Pre-rRNA processing protein Tsr1 (NCU01503), Neurospora crassa

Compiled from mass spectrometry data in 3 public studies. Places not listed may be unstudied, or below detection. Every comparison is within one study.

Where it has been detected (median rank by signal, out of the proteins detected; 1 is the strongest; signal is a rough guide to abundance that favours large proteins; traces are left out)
- mycelium | no. 1500 of 3600 (1 study)
- cultured cells | no. 1600 of 3200 (2 studies, 1300 to 1900)
- conidia | no. 2000 of 3600 (1 study)